Title: Conserved oligomeric Golgi complex subunit 7 (COG7), Sus scrofa

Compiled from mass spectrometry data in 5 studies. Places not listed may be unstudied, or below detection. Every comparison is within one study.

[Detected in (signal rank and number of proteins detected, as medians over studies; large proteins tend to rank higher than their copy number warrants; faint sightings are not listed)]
- pancreas [#2200 of 6500 (2 studies, 2000 to 2500)]
- pancreatic ductal organoids [#3100 of 8300 (1 study)]
- liver [#3300 of 5600 (1 study)]
- lung [#4200 of 6100 (1 study)]